Zea mays LOC100192774 (30S ribosomal protein S4, chloroplastic)

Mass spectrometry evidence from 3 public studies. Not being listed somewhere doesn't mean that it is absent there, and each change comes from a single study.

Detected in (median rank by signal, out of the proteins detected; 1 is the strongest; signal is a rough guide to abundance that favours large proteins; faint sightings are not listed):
• root [no. 790 of 1700 (2 studies, 650 to 930)]
• leaf [no. 790 of 1600 (2 studies, 750 to 840)]

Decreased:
• leaves of drought-sensitive popcorn inbred line L61 (Zea mays var. everta) | water stress vs well-watered | 2× (n=3)